**Macaca fascicularis PHKB, Phosphorylase b kinase regulatory subunit**

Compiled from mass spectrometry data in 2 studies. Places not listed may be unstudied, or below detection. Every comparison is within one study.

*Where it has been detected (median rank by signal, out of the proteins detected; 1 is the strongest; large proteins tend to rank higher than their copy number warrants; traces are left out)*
spinal cord — rank 1700 of 5200 (1 study)
liver — rank 1900 of 4300 (1 study)
cerebral cortex — rank 2500 of 5300 (1 study)